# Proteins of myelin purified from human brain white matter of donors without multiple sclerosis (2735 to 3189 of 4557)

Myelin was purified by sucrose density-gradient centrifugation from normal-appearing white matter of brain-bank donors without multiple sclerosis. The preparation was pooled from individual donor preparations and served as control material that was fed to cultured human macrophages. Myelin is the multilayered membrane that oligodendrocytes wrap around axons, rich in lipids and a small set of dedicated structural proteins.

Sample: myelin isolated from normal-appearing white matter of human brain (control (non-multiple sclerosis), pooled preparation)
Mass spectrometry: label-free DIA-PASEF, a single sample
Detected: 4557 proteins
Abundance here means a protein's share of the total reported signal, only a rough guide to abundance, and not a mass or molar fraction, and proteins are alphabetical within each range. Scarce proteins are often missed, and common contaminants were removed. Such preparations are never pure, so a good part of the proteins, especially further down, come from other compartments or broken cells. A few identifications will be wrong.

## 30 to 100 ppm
ABCA5 (Cholesterol transporter ABCA5)
ABCB7 (Iron-sulfur clusters transporter ABCB7, mitochondrial)
ABCD3 (ATP-binding cassette sub-family D member 3)
ACAD8 (Isobutyryl-CoA dehydrogenase, mitochondrial)
ACADSB (Short/branched chain specific acyl-CoA dehydrogenase, mitochondrial)
ACAT2 (Acetyl-CoA acetyltransferase, cytosolic)
ACP1 (Low molecular weight phosphotyrosine protein phosphatase)
ACSL4 (Long-chain-fatty-acid--CoA ligase 4)
ACTR1B (Beta-centractin)
ADGRL1 (Adhesion G protein-coupled receptor L1)
ADRM1 (Proteasomal ubiquitin receptor ADRM1)
AGPAT5 (1-acyl-sn-glycerol-3-phosphate acyltransferase epsilon)
AIDA (Axin interactor, dorsalization-associated protein)
AIF1L (Allograft inflammatory factor 1-like)
AKAP6 (A-kinase anchor protein 6)
ALDH18A1 (Delta-1-pyrroline-5-carboxylate synthase)
ALDH1B1 (Aldehyde dehydrogenase X, mitochondrial)
ALS2 (Alsin)
ANKRD13D (Ankyrin repeat domain-containing protein 13D)
AP4M1 (AP-4 complex subunit mu-1)
AP4S1 (AP-4 complex subunit sigma-1)
APBA2 (Amyloid-beta A4 precursor protein-binding family A member 2)
APEH (Acylamino-acid-releasing enzyme)
APLP2 (Amyloid beta precursor like protein 2)
APOE (Apolipoprotein E)
ARHGAP12 (Rho GTPase-activating protein 12)
ARHGAP44 (Rho GTPase-activating protein 44)
ARHGAP45 (Rho GTPase-activating protein 45)
ARHGEF1 (Rho guanine nucleotide exchange factor 1)
ARMC6 (Armadillo repeat-containing protein 6)
ARMCX3 (Armadillo repeat-containing X-linked protein 3)
ASMTL (Probable bifunctional dTTP/UTP pyrophosphatase/methyltransferase protein)
ASPHD2 (Aspartate beta-hydroxylase domain-containing protein 2)
ATAT1 (Alpha-tubulin N-acetyltransferase 1)
ATE1 (Arginyl-tRNA--protein transferase 1)
ATG7 (Ubiquitin-like modifier-activating enzyme ATG7)
ATL2 (Atlastin-2)
ATP13A1 (Endoplasmic reticulum transmembrane helix translocase)
ATP8A2 (Phospholipid-transporting ATPase IB)
BBOX1 (Gamma-butyrobetaine dioxygenase)
BET1 (BET1 homolog)
BICD2 (Protein bicaudal D homolog 2)
BORCS5 (BLOC-1-related complex subunit 5)
BPHL (Serine hydrolase BPHL)
BPNT1 (3'(2'),5'-bisphosphate nucleotidase 1)
BTF3L4 (Transcription factor BTF3 homolog 4)
C2CD5 (C2 domain-containing protein 5)
C2orf76 (UPF0538 protein C2orf76)
C2orf88 (Small membrane A-kinase anchor protein)
C3orf33 (Protein C3orf33)
C4A (Complement C4-A)
CAB39L (Calcium-binding protein 39-like)
CACNA1E (Voltage-dependent R-type calcium channel subunit alpha-1E)
CAMK4 (Calcium/calmodulin-dependent protein kinase type IV)
CAND2 (Cullin-associated NEDD8-dissociated protein 2)
CASK (Peripheral plasma membrane protein CASK)
CASKIN2 (Caskin-2)
CASTOR2 (Cytosolic arginine sensor for mTORC1 subunit 2)
CC2D1A (Coiled-coil and C2 domain-containing protein 1A)
CCDC6 (Coiled-coil domain-containing protein 6)
CCM2 (Cerebral cavernous malformations 2 protein)
CCNYL1 (Cyclin-Y-like protein 1)
CD99 (CD99 antigen)
CDC16 (Cell division cycle protein 16 homolog)
CDC42EP2 (Cdc42 effector protein 2)
CDK14 (Cyclin-dependent kinase 14)
CERS1 (Ceramide synthase 1)
CFAP36 (Cilia- and flagella-associated protein 36)
CLCN2 (Chloride channel protein 2)
CLCN4 (H(+)/Cl(-) exchange transporter 4)
CLIC1 (Chloride intracellular channel protein 1)
CMAS (N-acylneuraminate cytidylyltransferase)
CMC1 (COX assembly mitochondrial protein homolog)
CMIP (C-Maf-inducing protein)
CNN3 (Calponin-3)
CNNM1 (Metal transporter CNNM1)
CNPY3 (Protein canopy homolog 3)
CNTNAP4 (Contactin-associated protein-like 4)
COA1 (Cytochrome c oxidase assembly factor 1 homolog)
COBL (Protein cordon-bleu)
COG3 (Conserved oligomeric Golgi complex subunit 3)
COG6 (Conserved oligomeric Golgi complex subunit 6)
COMMD10 (COMM domain-containing protein 10)
COMMD3 (COMM domain-containing protein 3)
COPE (Coatomer subunit epsilon)
CORO1C (Coronin-1C)
CPLX1 (Complexin-1)
CPLX2 (Complexin-2)
CPNE7 (Copine-7)
CPNE9 (Copine-9)
CPQ (Carboxypeptidase Q)
CPT1C (Palmitoyl thioesterase CPT1C)
CRELD1 (Protein disulfide isomerase CRELD1)
CRTAC1 (Cartilage acidic protein 1)
CRYZL1 (Quinone oxidoreductase-like protein 1)
CTSH (Pro-cathepsin H)
CTTN (Src substrate cortactin)
CTTNBP2 (Cortactin-binding protein 2)
CYLD (Ubiquitin carboxyl-terminal hydrolase CYLD)
DCUN1D3 (DCN1-like protein 3)
DENND5A (DENN domain-containing protein 5A)
DENR (Density-regulated protein)
DGKZ (Diacylglycerol kinase zeta)
DGLUCY (D-glutamate cyclase, mitochondrial)
DHCR24 (Delta(24)-sterol reductase)
DHRS4 (Dehydrogenase/reductase SDR family member 4)
DHRS7B (Dehydrogenase/reductase SDR family member 7B)
DHX30 (ATP-dependent RNA helicase DHX30)
DHX9 (ATP-dependent RNA helicase A)
DIP2C (Disco-interacting protein 2 homolog C)
DLGAP1 (Disks large-associated protein 1)
DNAJC10 (DnaJ homolog subfamily C member 10)
DNAJC19 (Mitochondrial import inner membrane translocase subunit TIM14)
DNAJC7 (DnaJ homolog subfamily C member 7)
DOCK11 (Dedicator of cytokinesis protein 11)
DOCK7 (Dedicator of cytokinesis protein 7)
DPP8 (Dipeptidyl peptidase 8)
DRG1 (Developmentally-regulated GTP-binding protein 1)
DRG2 (Developmentally-regulated GTP-binding protein 2)
DUSP14 (Dual specificity protein phosphatase 14)
DUSP22 (Dual specificity protein phosphatase 22)
ECHDC1 (Ethylmalonyl-CoA decarboxylase)
ECI1 (Enoyl-CoA delta isomerase 1, mitochondrial)
EEFSEC (Selenocysteine-specific elongation factor)
EFHD2 (EF-hand domain-containing protein D2)
EFL1 (Elongation factor-like GTPase 1)
EFR3B (Protein EFR3 homolog B)
EIF2A (Eukaryotic translation initiation factor 2A)
EIF2B2 (Translation initiation factor eIF2B subunit beta)
EIF2B3 (Translation initiation factor eIF2B subunit gamma)
EIF3G (Eukaryotic translation initiation factor 3 subunit G)
EIF3H (Eukaryotic translation initiation factor 3 subunit H)
EIF3I (Eukaryotic translation initiation factor 3 subunit I)
EIF3L (Eukaryotic translation initiation factor 3 subunit L)
EIF4H (Eukaryotic translation initiation factor 4H)
EIF5B (Eukaryotic translation initiation factor 5B)
ELMOD1 (ELMO domain-containing protein 1)
EML1 (Echinoderm microtubule-associated protein-like 1)
EPB41L5 (Band 4.1-like protein 5)
EPS15L1 (Epidermal growth factor receptor substrate 15-like 1)
EPS8 (Epidermal growth factor receptor kinase substrate 8)
ERBB3 (Receptor tyrosine-protein kinase erbB-3)
ERC1 (ELKS/Rab6-interacting/CAST family member 1)
ERGIC1 (Endoplasmic reticulum-Golgi intermediate compartment protein 1)
ETF1 (Eukaryotic peptide chain release factor subunit 1)
ETHE1 (Persulfide dioxygenase ETHE1, mitochondrial)
EXOC8 (Exocyst complex component 8)
FAM13C (Protein FAM13C)
FAM177A1 (Protein FAM177A1)
FBXO44 (F-box only protein 44)
FDPS (Farnesyl pyrophosphate synthase)
FGD4 (FYVE, RhoGEF and PH domain-containing protein 4)
FHIT (Bis(5'-adenosyl)-triphosphatase)
FN1 (Fibronectin)
FXR2 (RNA-binding protein FXR2)
GALE (UDP-glucose 4-epimerase)
GAS2L1 (GAS2-like protein 1)
GCA (Grancalcin)
GCDH (Glutaryl-CoA dehydrogenase, mitochondrial)
GCLM (Glutamate--cysteine ligase regulatory subunit)
GCSH (Glycine cleavage system H protein, mitochondrial)
GET4 (Golgi to ER traffic protein 4 homolog)
GGH (Gamma-glutamyl hydrolase)
GGT3P/GGT1 (Putative glutathione hydrolase 3 proenzyme)
GMPS (GMP synthase [glutamine-hydrolyzing])
GOPC (Golgi-associated PDZ and coiled-coil motif-containing protein)
GRIA4 (Glutamate receptor 4)
GSDME (Gasdermin-E)
GTDC1 (tRNA-queuosine alpha-mannosyltransferase)
GYG1 (Glycogenin-1)
HACE1 (E3 ubiquitin-protein ligase HACE1)
HAPLN4 (Hyaluronan and proteoglycan link protein 4)
HEATR5A (HEAT repeat-containing protein 5A)
HECTD3 (E3 ubiquitin-protein ligase HECTD3)
HECW2 (E3 ubiquitin-protein ligase HECW2)
HMGCL (Hydroxymethylglutaryl-CoA lyase, mitochondrial)
HNRNPA3 (Heterogeneous nuclear ribonucleoprotein A3)
HNRNPC (Heterogeneous nuclear ribonucleoproteins C1/C2)
HNRNPDL (Heterogeneous nuclear ribonucleoprotein D-like)
HNRNPH3 (Heterogeneous nuclear ribonucleoprotein H3)
HSD17B8 ((3R)-3-hydroxyacyl-CoA dehydrogenase)
HSPBP1 (Hsp70-binding protein 1)
HTRA2 (Serine protease HTRA2, mitochondrial)
IFIT3 (Interferon-induced protein with tetratricopeptide repeats 3)
IFIT5 (Interferon-induced protein with tetratricopeptide repeats 5)
IFITM3 (Interferon-induced transmembrane protein 3)
IFNGR1 (Interferon gamma receptor 1)
IGBP1 (Immunoglobulin-binding protein 1)
IL1RAPL1 (Interleukin-1 receptor accessory protein-like 1)
IMPACT (Protein IMPACT)
INPP5K (Inositol polyphosphate 5-phosphatase K)
IQSEC3 (IQ motif and SEC7 domain-containing protein 3)
ITPA (Inosine triphosphate pyrophosphatase)
ITPK1 (Inositol-tetrakisphosphate 1-kinase)
ITPKA (Inositol-trisphosphate 3-kinase A)
ITPR2 (Inositol 1,4,5-trisphosphate-gated calcium channel ITPR2)
KATNB1 (Katanin p80 WD40 repeat-containing subunit B1)
KAZN (Kazrin)
KCNA4 (Potassium voltage-gated channel subfamily A member 4)
KCNMA1 (Calcium-activated potassium channel subunit alpha-1)
KCTD6 (BTB/POZ domain-containing protein KCTD6)
KIAA0930 (Uncharacterized protein KIAA0930)
KIF3B (Kinesin-like protein KIF3B)
KIF3C (Kinesin-like protein KIF3C)
KLHL22 (Kelch-like protein 22)
KLHL32 (Kelch-like protein 32)
KTN1 (Kinectin)
KYAT1 (Kynurenine--oxoglutarate transaminase 1)
LAMTOR1 (Ragulator complex protein LAMTOR1)
LAMTOR2 (Ragulator complex protein LAMTOR2)
LCMT1 (Leucine carboxyl methyltransferase 1)
LCP1 (Plastin-2)
LGI2 (Leucine-rich repeat LGI family member 2)
LMAN2L (VIP36-like protein)
LPCAT3 (Lysophospholipid acyltransferase 5)
LRPAP1 (Alpha-2-macroglobulin receptor-associated protein)
LRSAM1 (E3 ubiquitin-protein ligase LRSAM1)
LSM14A (Protein LSM14 homolog A)
LZIC (Protein LZIC)
MAEA (E3 ubiquitin-protein transferase MAEA)
MAN2A2 (Alpha-mannosidase 2x)
MAP2K3 (Dual specificity mitogen-activated protein kinase kinase 3)
MAP4K3 (Mitogen-activated protein kinase kinase kinase kinase 3)
MAPKAP1 (Target of rapamycin complex 2 subunit MAPKAP1)
MARK3 (MAP/microtubule affinity-regulating kinase 3)
MCTS1 (Malignant T-cell-amplified sequence 1)
MELTF (Melanotransferrin)
METTL13 (eEF1A lysine and N-terminal methyltransferase)
MGRN1 (E3 ubiquitin-protein ligase MGRN1)
MID1IP1 (Mid1-interacting protein 1)
MINK1 (Misshapen-like kinase 1)
MOB2 (MOB kinase activator 2)
MOB3B (MOB kinase activator 3B)
MOCS1 (Molybdenum cofactor biosynthesis protein 1)
MON1B (Vacuolar fusion protein MON1 homolog B)
MRPL13 (Large ribosomal subunit protein uL13m)
MRPL2 (Large ribosomal subunit protein uL2m)
MRPL37 (Large ribosomal subunit protein mL37)
MRPS18B (Small ribosomal subunit protein mS40)
MSI2 (RNA-binding protein Musashi homolog 2)
MTARC2 (Mitochondrial amidoxime reducing component 2)
MTCL3 (Microtubule cross-linking factor 3)
MTMR14 (Phosphatidylinositol-3,5-bisphosphate 3-phosphatase MTMR14)
MTMR3 (Phosphatidylinositol-3,5-bisphosphate 3-phosphatase MTMR3)
MTMR6 (Phosphatidylinositol-3,5-bisphosphate 3-phosphatase MTMR6)
MTURN (Maturin)
MYO1C (Unconventional myosin-Ic)
NAA50 (N-alpha-acetyltransferase 50)
NAA80 (N-alpha-acetyltransferase 80)
NACAD (NAC-alpha domain-containing protein 1)
NANS (N-acetylneuraminate-9-phosphate synthase)
NARS2 (Asparaginyl-tRNA synthetase)
NAT8L (N-acetylaspartate synthetase)
NCK1 (SH2/SH3 adapter protein NCK1)
NCK2 (Cytoplasmic protein NCK2)
NCOA7 (Nuclear receptor coactivator 7)
NDUFAF3 (NADH dehydrogenase [ubiquinone] 1 alpha subcomplex assembly factor 3)
NDUFAF4 (NADH dehydrogenase [ubiquinone] 1 alpha subcomplex assembly factor 4)
NECAP2 (Adaptin ear-binding coat-associated protein 2)
NELL2 (Protein kinase C-binding protein NELL2)
NEU3 (Sialidase-3)
NIT2 (Omega-amidase NIT2)
NLRX1 (NLR family member X1)
NMNAT3 (Nicotinamide/nicotinic acid mononucleotide adenylyltransferase 3)
NMRAL1 (NmrA-like family domain-containing protein 1)
NONO (Non-POU domain-containing octamer-binding protein)
NPTX1 (Neuronal pentraxin-1)
NUDT21 (Cleavage and polyadenylation specificity factor subunit 5)
NUMB (Protein numb homolog)
ODR4 (Protein odr-4 homolog)
OGFRL1 (Opioid growth factor receptor-like protein 1)
OMG (Oligodendrocyte-myelin glycoprotein)
ORMDL3 (ORM1-like protein 3)
OSBP (Oxysterol-binding protein 1)
OSBP2 (Oxysterol-binding protein 2)
OSBPL9 (Oxysterol-binding protein-related protein 9)
OXA1L (Mitochondrial inner membrane protein OXA1L)
P4HA1 (Prolyl 4-hydroxylase subunit alpha-1)
PABPC1 (Polyadenylate-binding protein 1)
PACC1 (Proton-activated chloride channel)
PBLD (Phenazine biosynthesis-like domain-containing protein)
PDE12 (2',5'-phosphodiesterase 12)
PDE8A (High affinity cAMP-specific and IBMX-insensitive 3',5'-cyclic phosphodiesterase 8A)
PFDN1 (Prefoldin subunit 1)
PGM1 (Phosphoglucomutase-1)
PGM2L1 (Glucose 1,6-bisphosphate synthase)
PGP (Glycerol-3-phosphate phosphatase)
PI4KA (Phosphatidylinositol 4-kinase alpha)
PIK3C2B (Phosphatidylinositol 4-phosphate 3-kinase C2 domain-containing subunit beta)
PIK3CA (Phosphatidylinositol 4,5-bisphosphate 3-kinase catalytic subunit alpha isoform)
PISD (Phosphatidylserine decarboxylase proenzyme, mitochondrial)
PKN1 (Serine/threonine-protein kinase N1)
PLBD2 (Putative phospholipase B-like 2)
PLCH2 (1-phosphatidylinositol 4,5-bisphosphate phosphodiesterase eta-2)
PLEKHA1 (Pleckstrin homology domain-containing family A member 1)
PLEKHH1 (Pleckstrin homology domain-containing family H member 1)
PNPLA8 (Calcium-independent phospholipase A2-gamma)
PNPT1 (Polyribonucleotide nucleotidyltransferase 1, mitochondrial)
PPFIA2 (Liprin-alpha-2)
PPM1E (Protein phosphatase 1E)
PPP1CA (Serine/threonine-protein phosphatase PP1-alpha catalytic subunit)
PPP1R12C (Protein phosphatase 1 regulatory subunit 12C)
PPP1R14A (Protein phosphatase 1 regulatory subunit 14A)
PPP3CB (Serine/threonine-protein phosphatase 2B catalytic subunit beta isoform)
PPP4R4 (Serine/threonine-protein phosphatase 4 regulatory subunit 4)
PPP6R3 (Serine/threonine-protein phosphatase 6 regulatory subunit 3)
PPT1 (Palmitoyl-protein thioesterase 1)
PRCP (Lysosomal Pro-X carboxypeptidase)
PRKAB1 (5'-AMP-activated protein kinase subunit beta-1)
PRKAG2 (5'-AMP-activated protein kinase subunit gamma-2)
PSD2 (PH and SEC7 domain-containing protein 2)
PSMD5 (26S proteasome non-ATPase regulatory subunit 5)
PSME1 (Proteasome activator complex subunit 1)
PTK2 (Focal adhesion kinase 1)
PTRH2 (Peptidyl-tRNA hydrolase 2, mitochondrial)
PTTG1IP (Pituitary tumor-transforming gene 1 protein-interacting protein)
R3HCC1 (R3H and coiled-coil domain-containing protein 1)
RAB4B (Ras-related protein Rab-4B)
RABEP2 (Rab GTPase-binding effector protein 2)
RABL2A/RABL2B (Rab-like protein 2A)
RABL3 (Rab-like protein 3)
RAE1 (mRNA export factor RAE1)
RAPGEF3 (Rap guanine nucleotide exchange factor 3)
RAPGEF4 (Rap guanine nucleotide exchange factor 4)
RASA1 (Ras GTPase-activating protein 1)
RCAN2 (Calcipressin-2)
RCN1 (Reticulocalbin-1)
REEP1 (Receptor expression-enhancing protein 1)
RELCH (RAB11-binding protein RELCH)
REPS1 (RalBP1-associated Eps domain-containing protein 1)
RFT1 (Man(5)GlcNAc(2)-PP-dolichol translocation protein RFT1)
RGS7 (Regulator of G-protein signaling 7)
RHOBTB3 (Rho-related BTB domain-containing protein 3)
RIMS3 (Regulating synaptic membrane exocytosis protein 3)
RMDN1 (Regulator of microtubule dynamics protein 1)
RND2 (Rho-related GTP-binding protein RhoN)
RNF126 (E3 ubiquitin-protein ligase RNF126)
RNF214 (RING finger protein 214)
RPL13 (Large ribosomal subunit protein eL13)
RPL24 (Large ribosomal subunit protein eL24)
RPL34 (Large ribosomal subunit protein eL34)
RPS26 (Small ribosomal subunit protein eS26)
RPS6KA3 (Ribosomal protein S6 kinase alpha-3)
RPS6KA5 (Ribosomal protein S6 kinase alpha-5)
RRAGB (Ras-related GTP-binding protein B)
SAMD4B (Protein Smaug homolog 2)
SBF2 (Myotubularin-related protein 13)
SCAMP2 (Secretory carrier-associated membrane protein 2)
SCD (Stearoyl-CoA desaturase)
SDSL (Serine dehydratase-like)
SEC14L2 (SEC14-like protein 2)
SEC14L5 (SEC14-like protein 5)
SEC23IP (SEC23-interacting protein)
SEC24B (Protein transport protein Sec24B)
SEC31A (Protein transport protein Sec31A)
SELENOO (Protein adenylyltransferase SelO, mitochondrial)
SELENOP (Selenoprotein P)
SETD7 (Histone-lysine N-methyltransferase SETD7)
SF3B1 (Splicing factor 3B subunit 1)
SGTB (Small glutamine-rich tetratricopeptide repeat-containing protein beta)
SH2D5 (SH2 domain-containing protein 5)
SHC3 (SHC-transforming protein 3)
SHPK (Sedoheptulokinase)
SLC25A19 (Mitochondrial thiamine pyrophosphate carrier)
SLC25A20 (Mitochondrial carnitine/acylcarnitine carrier protein)
SLC25A23 (Mitochondrial adenyl nucleotide antiporter SLC25A23)
SLC30A9 (Proton-coupled zinc antiporter SLC30A9, mitochondrial)
SLC33A1 (Acetyl-coenzyme A transporter 1)
SLC6A15 (Sodium-dependent neutral amino acid transporter B(0)AT2)
SLC8A3 (Sodium/calcium exchanger 3)
SLC9A6 (Sodium/hydrogen exchanger 6)
SLC9A7 (Sodium/hydrogen exchanger 7)
SLC9A9 (Sodium/hydrogen exchanger 9)
SMG8 (Nonsense-mediated mRNA decay factor SMG8)
SMYD5 (Protein-lysine N-trimethyltransferase SMYD5)
SNAP47 (Synaptosomal-associated protein 47)
SNN (Stannin)
SNU13 (NHP2-like protein 1)
SNX12 (Sorting nexin-12)
SORBS1 (Sorbin and SH3 domain-containing protein 1)
SORCS2 (VPS10 domain-containing receptor SorCS2)
SPAG9 (C-Jun-amino-terminal kinase-interacting protein 4)
SPAST (Spastin)
SPG21 (Maspardin)
SPP1 (Osteopontin)
SQLE (Squalene monooxygenase)
SRC (Proto-oncogene tyrosine-protein kinase Src)
SRGAP3 (SLIT-ROBO Rho GTPase-activating protein 3)
SRR (Serine racemase)
SSR4 (Translocon-associated protein subunit delta)
STARD10 (START domain-containing protein 10)
STAT6 (Signal transducer and activator of transcription 6)
STRN (Striatin)
STX7 (Syntaxin-7)
SV2B (Synaptic vesicle glycoprotein 2B)
SYNCRIP (Heterogeneous nuclear ribonucleoprotein Q)
TAGLN2 (Transgelin-2)
TARS2 (Threonine--tRNA ligase, mitochondrial)
TBC1D13 (TBC1 domain family member 13)
TBCK (TBC domain-containing protein kinase-like protein)
TDRD7 (Tudor domain-containing protein 7)
TECPR1 (Tectonin beta-propeller repeat-containing protein 1)
TFAM (Transcription factor A, mitochondrial)
THOP1 (Thimet oligopeptidase)
THUMPD3 (tRNA (guanine(6)-N(2))-methyltransferase THUMP3)
TIAM2 (Rho guanine nucleotide exchange factor TIAM2)
TIMM29 (Mitochondrial import inner membrane translocase subunit Tim29)
TIPRL (TIP41-like protein)
TK2 (Thymidine kinase 2, mitochondrial)
TMEFF1 (Tomoregulin-1)
TMEM109 (Voltage-gated monoatomic cation channel TMEM109)
TMEM19 (Transmembrane protein 19)
TMEM205 (Transmembrane protein 205)
TMEM35A (Novel acetylcholine receptor chaperone)
TMEM68 (DGAT1/2-independent enzyme synthesizing storage lipids)
TMEM97 (Sigma intracellular receptor 2)
TOM1 (Target of Myb1 membrane trafficking protein)
TOR1A (Torsin-1A)
TPD52 (Tumor protein D52)
TRAM1 (Translocating chain-associated membrane protein 1)
TRAPPC1 (Trafficking protein particle complex subunit 1)
TRAPPC12 (Trafficking protein particle complex subunit 12)
TRAPPC14 (Trafficking protein particle complex subunit 14)
TRAPPC2/TRAPPC2B (Trafficking protein particle complex subunit 2)
TRAPPC3 (Trafficking protein particle complex subunit 3)
TRIM56 (E3 ubiquitin-protein ligase TRIM56)
TSPAN14 (Tetraspanin-14)
TSPAN5 (Tetraspanin-5)
TST (Thiosulfate sulfurtransferase)
TTC1 (Tetratricopeptide repeat protein 1)
TTC7B (Tetratricopeptide repeat protein 7B)
TXNL4B (Thioredoxin-like protein 4B)
UBE2H (Ubiquitin-conjugating enzyme E2 H)
UBE2M (NEDD8-conjugating enzyme Ubc12)
UBE3B (Ubiquitin-protein ligase E3B)
UBFD1 (Ubiquitin domain-containing protein UBFD1)
UBL4A (Ubiquitin-like protein 4A)
UBLCP1 (Ubiquitin-like domain-containing CTD phosphatase 1)
UBR2 (E3 ubiquitin-protein ligase UBR2)
UBR3 (E3 ubiquitin-protein ligase UBR3)
UBXN4 (UBX domain-containing protein 4)
UEVLD (Ubiquitin-conjugating enzyme E2 variant 3)
UFM1 (Ubiquitin-fold modifier 1)
UNC119 (Protein unc-119 homolog A)
UNC45A (Protein unc-45 homolog A)
WASHC2A (WASH complex subunit 2A)
WDR37 (WD repeat-containing protein 37)
WDR44 (WD repeat-containing protein 44)
WDR81 (WD repeat-containing protein 81)
WDR82 (WD repeat-containing protein 82)
WNK2 (Serine/threonine-protein kinase WNK2)
XPOT (Exportin-T)
XRCC5 (X-ray repair cross-complementing protein 5)
ZPR1 (Zinc finger protein ZPR1)
ZYG11B (Protein zyg-11 homolog B)